rpsH Small ribosomal subunit protein uS8 in Yersinia pestis

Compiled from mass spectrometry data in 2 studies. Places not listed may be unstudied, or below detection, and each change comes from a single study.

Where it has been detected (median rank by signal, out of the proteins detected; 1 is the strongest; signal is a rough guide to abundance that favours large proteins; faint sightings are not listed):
cultured cells	no. 140 of 1600 (1 study)
flea proventriculus (Yersinia pestis with Xenopsylla cheopis)	no. 160 of 1300 (1 study)

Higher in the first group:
hdfR deletion vs wild type, grown at 21 °C — Yersinia pestis KIM10+ grown in LB broth at 21 °C to mid-exponential phase — 1.6x (n=5)
hdfR deletion vs wild type, grown at 37 °C — Yersinia pestis KIM10+ grown in LB broth at 37 °C to mid-exponential phase — 2.3x (n=5)